**Daphnia magna Putative 9.2 kDa midgut protein (APZ42_029276)**

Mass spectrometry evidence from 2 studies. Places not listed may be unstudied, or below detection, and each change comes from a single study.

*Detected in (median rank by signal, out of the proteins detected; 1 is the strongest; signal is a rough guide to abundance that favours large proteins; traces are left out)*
- gut  rank 460 of 5000 (1 study)
- whole body  rank 540 of 4400 (1 study)
- whole organism  rank 1200 of 2300 (1 study)